**Chromatin modification-related protein MEAF6 (Meaf6), Mus musculus**

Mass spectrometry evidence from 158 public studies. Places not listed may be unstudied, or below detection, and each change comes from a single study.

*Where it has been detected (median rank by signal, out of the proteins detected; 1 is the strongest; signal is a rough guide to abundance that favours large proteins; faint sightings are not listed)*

hematopoietic progenitor cells | rank 1900 of 6600 (1 study)
bone marrow inflammatory monocytes | rank 2000 of 6700 (1 study)
NIH-3T3 cells | rank 2100 of 6800 (3 studies, 1300 to 4000)
forebrain excitatory neurons | rank 2000 of 4700 (1 study)
inhibitory forebrain neurons | rank 2000 of 3800 (1 study)
kidney glomerulus | rank 3100 of 8800 (1 study)
J774A.1 cells | rank 2600 of 5900 (1 study)
intestinal crypts | rank 2100 of 4100 (1 study)
Pfa1 cells | rank 2200 of 4100 (1 study)
thymus | rank 3100 of 7900 (2 studies, 2600 to 3500)
CGR8 cells | rank 2700 of 6000 (1 study)
T cells | rank 2900 of 6800 (2 studies, 2600 to 3200)
peritoneal macrophages | rank 2900 of 6800 (1 study)
spermatocytes | rank 3000 of 7000 (1 study)
femur | rank 2800 of 6200 (1 study)
B cells | rank 2500 of 4700 (2 studies, 2000 to 2900)
spermatogonia | rank 2800 of 5900 (2 studies, 2500 to 3000)
hepatoma cells | rank 3400 of 8600 (1 study)
MEF cells | rank 2600 of 5100 (1 study)
muscle stem cells | rank 2800 of 5900 (2 studies)
round spermatids | rank 2900 of 6100 (2 studies, 2600 to 3100)
cerebellum | rank 3100 of 6900 (3 studies, 2900 to 4300)
lung tumor | rank 2500 of 4400 (1 study)
CD8+ T cells | rank 3100 of 6800 (10 studies, middle half 2200 to 3800)
glomerulus | rank 3300 of 7400 (2 studies, 2500 to 4100)
hepatocytes | rank 2800 of 5300 (2 studies, 2300 to 3400)
liver-recruited macrophages | rank 2700 of 4600 (1 study)
microglia | rank 3200 of 6700 (4 studies, 1800 to 5100)
retinal progenitor cells | rank 2700 of 4700 (1 study)
blastocyst | rank 2600 of 4400 (3 studies, 2600 to 2700)
CD4+ T cells | rank 3300 of 7100 (6 studies, 820 to 4000)
glomeruli | rank 3900 of 9700 (1 study)
pancreatic cancer cells | rank 3400 of 7100 (1 study)
lung | rank 2900 of 5000 (3 studies, 1000 to 4400)
bone marrow-derived macrophages | rank 3300 of 6500 (3 studies, 1900 to 4700)
embryonic stem cells | rank 2900 of 5100 (14 studies, middle half 2200 to 3200)
spleen B cells | rank 3100 of 5900 (2 studies, 3100 to 3200)
naive CD4+ T cells | rank 2700 of 4500 (1 study)
Neuro-2a cells | rank 3000 of 5500 (2 studies, 2400 to 3700)
mIMCD-3 cells | rank 2900 of 5100 (2 studies, 2900 to 3000)
posterior presomitic mesoderm | rank 3500 of 7400 (1 study)
immortalized bone marrow-derived macrophages | rank 3100 of 5700 (2 studies, 2300 to 3900)
peritoneal exudate cells | rank 2800 of 4700 (1 study)
spleen | rank 3700 of 7800 (8 studies, middle half 3200 to 4400)
lung neutrophils | rank 2600 of 3800 (1 study)
liver sinusoidal endothelial cells | rank 3400 of 6500 (1 study)
mammary xenograft tumor (Homo sapiens with Mus musculus) | rank 3800 of 8100 (1 study)
bone marrow pro/pre-B cells | rank 2700 of 4200 (1 study)
lineage-negative bone marrow cells | rank 2700 of 4000 (1 study)
BMA3.1A7 cells | rank 3200 of 5500 (1 study)
natural killer cells | rank 3000 of 4600 (1 study)
pelvis | rank 3400 of 6100 (1 study)
retina | rank 3400 of 6100 (3 studies, 2700 to 3500)
anterior presomitic mesoderm | rank 3800 of 7500 (1 study)
cardiac outflow tract | rank 3500 of 6200 (1 study)
cortical neurons | rank 3700 of 6900 (3 studies, 2100 to 5100)
podocytes | rank 3800 of 7400 (1 study)
intestine | rank 3900 of 7800 (2 studies, 2700 to 5100)
somites | rank 3800 of 7500 (1 study)
head | rank 3400 of 5800 (1 study)
blood progenitor cells | rank 4100 of 8300 (1 study)
embryonic fibroblasts | rank 4100 of 8000 (4 studies, 3400 to 4500)
mast cells | rank 3700 of 6600 (1 study)
cerebral cortex | rank 4300 of 8600 (1 study)
RAW264.7 cells | rank 3400 of 5300 (3 studies, 990 to 3600)
brain endothelial cells | rank 3800 of 6400 (2 studies, 3400 to 4200)
pluripotent stem cells | rank 4000 of 7000 (1 study)
forearm bone | rank 3800 of 6400 (1 study)
peritoneal mast cells | rank 3300 of 4700 (1 study)
splenic red pulp macrophages | rank 3900 of 6400 (1 study)
cultured microglia | rank 4100 of 7000 (1 study)
colon | rank 4600 of 8800 (3 studies, 4600 to 5800)
activated B cells | rank 4400 of 7800 (2 studies, 3100 to 5600)
testis | rank 4700 of 8400 (3 studies, 3400 to 7300)
MH22a cells | rank 4100 of 6300 (1 study)
fibroblasts | rank 4600 of 7900 (1 study)
intestinal epithelial cells | rank 4400 of 7300 (1 study)
embryo | rank 3900 of 5700 (1 study)
ovary | rank 4300 of 6900 (2 studies, 3900 to 4700)
cytotoxic T cells | rank 4400 of 6800 (3 studies, 3500 to 4600)
small intestine | rank 4500 of 6900 (1 study)
liver | rank 4300 of 6200 (3 studies, 2800 to 5800)
kidney | rank 4900 of 8100 (2 studies, 4500 to 5300)
visceral adipose tissue | rank 5300 of 8700 (1 study)
brain | rank 5400 of 8900 (2 studies, 4900 to 5900)
gonadal white adipocytes | rank 5200 of 7600 (1 study)
subcutaneous adipose tissue | rank 5700 of 8700 (1 study)

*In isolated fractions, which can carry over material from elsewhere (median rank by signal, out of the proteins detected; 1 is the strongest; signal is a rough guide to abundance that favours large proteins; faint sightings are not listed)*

embryonic stem cells, acid-extracted histones | rank 180 of 1200 (1 study)
embryonic stem cells, chromatin | rank 650 of 3500 (4 studies, 520 to 870)
pluripotent stem cells, chromatin | rank 820 of 5600 (1 study)
embryonic stem cells, nucleus | rank 1100 of 6700 (1 study)
embryonic stem cells, mitotic chromosomes | rank 840 of 3100 (1 study)
brain microvessels, microvascular fragments | rank 2700 of 9100 (1 study)

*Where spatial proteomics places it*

nuclear chromatin | E14TG2a cells
chromatin | E14TG2a cells

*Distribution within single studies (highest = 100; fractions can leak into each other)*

blastocyst 100, morula 33, MII oocytes 33, 8-cell embryo 24
microglia 100, cultured microglia 16, BV-2 cells 6
fractions of neural stem cells: nucleus 100, whole 26, cytosol 15

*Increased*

Myc knockout vs control — splenic follicular B cells from mice, sorted and activated in culture with anti-IgM and IL-4 for 24 h — 1.5-fold (n=3)
rapamycin vs no rapamycin, both with anti-IgM + anti-CD40 + IL-4 — primary B cells from mouse lymph nodes, activated in culture — 1.6-fold (n=3)
blastocyst vs full-grown oocyte — blastocysts from C57BL/6J female x PWK/PhJ male mice, cultured in vitro from 8-cell embryos vs full-grown oocytes of C57BL/6J female mice — quantified only in Blastocyst (n=2)
wild-type Citrobacter rodentium infection vs uninfected — intestinal epithelial cells isolated from the colon of mice — 1.4-fold (n=2)
hepatocyte Tsc1 knockout with RagA GTP vs wild type — livers of adult female mice after 24 h fasting — 1.5-fold (n=4)
IL-4 and IL-33 vs untreated — cultured primary mouse mast cells — 1.6-fold (n=4)
tirapazamine-resistant subline (kept in 5 µM tirapazamine) vs parental line — mouse MH22a hepatoma cells — 1.9-fold (n=3)
valinomycin vs vehicle — mouse NIH-3T3 fibroblasts — 1.8-fold (n=3)
cerulein-induced acute pancreatitis vs sham — pancreas of mice — 1.6-fold (n=6)
spared nerve injury vs sham surgery, 14 days after — sciatic nerve of 4-week-old female mice — 1.6-fold (n=5)

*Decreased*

TLR9 ligand added vs none, in wild-type B cells stimulated with anti-IgM and anti-CD40 — splenic CD23+ B cells from mice, purified and stimulated in vitro — 1.7-fold (n=4)
TLR9 ligand added vs none, in Rock1 knockout B cells stimulated with anti-IgM and anti-CD40 — splenic CD23+ B cells from mice, purified and stimulated in vitro — 1.5-fold (n=4)
anti-IgM + anti-CD40 (40 h) vs naive — B cells purified from lymph nodes of adult C57BL/6 mice — 1.5-fold (n=3)
day 3 vs day 0 of reprogramming, CYLD-deficient — mouse embryonic fibroblasts and early iPSC colonies during reprogramming with Yamanaka factors — 2.3-fold (n=3)
serum/LIF steady state vs 2iL ground state — mouse E14Tg2a embryonic stem cells — quantified only in 2iL ground state (n=3)
epiblast-like stem cells (72 h) vs 2iL ground state — mouse E14Tg2a embryonic stem cells — quantified only in 2iL ground state (n=3)
2iL to serum/LIF for 1 day vs 2iL — mouse E14Tg2a embryonic stem cells — quantified only in 2iL ground state (n=3)
2iL to serum/LIF for 3 days vs 2iL — mouse E14Tg2a embryonic stem cells — quantified only in 2iL ground state (n=3)
2iL to serum/LIF for 7 days vs 2iL — mouse E14Tg2a embryonic stem cells — quantified only in 2iL ground state (n=3)
4 weeks vs 1 week of age — kidney of C57BL/6J mice — quantified only in 1 week (n=10)
ethanol vs untreated, in Bbs4 knockout cells — mouse kidney medullary (KM) cells — quantified only in Bbs4 KO untreated (n=3)
round spermatids vs late diplotene spermatocytes — sorted male germ cells from mouse testis — 1.7-fold (n=3)
imiquimod with vehicle gel vs vehicle gel only — back skin of adult mice — 1.9-fold (n=6)

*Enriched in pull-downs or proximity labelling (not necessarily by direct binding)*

HA-IKZF1 wild-type pull-down vs control cells pull-down — anti-HA pull-downs from mouse B3 pre-B cells — quantified only in IKZF1 wild type (n=3)
APEX2-CDK3 proximity labeling vs control AAV — biotin-phenol proximity-labeled streptavidin pull-downs from AAV-infected primary mouse cortical neurons — 6-fold (n=3)
flow-sorted mitotic chromosomes vs mitotic lysate pellet — mitotic lysate pellet of metaphase-arrested mouse E14Tg2a embryonic stem cells — 7.7-fold (n=3)
HOXA5 pull-down vs IgG control — chromatin immunoprecipitates from formaldehyde-crosslinked lung of C57BL/6N mice — quantified only in HOXA5 (n=4)

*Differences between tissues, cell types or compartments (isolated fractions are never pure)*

kidney vs liver, ZT4 — Mus musculus nuclear extract — 1.8-fold higher (n=3)
nucleus vs whole cell input — mouse neural stem cells — 3.9-fold higher (n=4)
nucleus vs cytosol — mouse neural stem cells — 6.4-fold higher (n=4)